Tryptophan synthase alpha chain (trpA) in Staphylococcus aureus

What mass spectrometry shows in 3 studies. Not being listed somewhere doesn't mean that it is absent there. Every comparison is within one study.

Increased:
* stationary phase vs exponential phase — Staphylococcus aureus NCTC8325 cultures in Mueller-Hinton broth — 35× (n=4)
* TiO2 nanotube surface vs plain 3D-printed titanium surface — Staphylococcus aureus NCTC 8325 bacteria adhered to 3D-printed Ti-6Al-4V ELI surfaces for 8 h — quantified only in TiO2 nanotubes (n=3)

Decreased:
* monensin-resistant mutant 1 vs susceptible parent strain — Staphylococcus aureus USA300 JE2 strains grown in Mueller-Hinton broth — 1.9× (n=2)
* monensin-resistant mutant 2 vs susceptible parent strain — Staphylococcus aureus USA300 JE2 strains grown in Mueller-Hinton broth — 2.1× (n=2)
* monensin-resistant mutant 3 vs susceptible parent strain — Staphylococcus aureus USA300 JE2 strains grown in Mueller-Hinton broth — 3.1× (n=2)
* monensin-resistant mutant 4 vs susceptible parent strain — Staphylococcus aureus USA300 JE2 strains grown in Mueller-Hinton broth — 8.3× (n=2)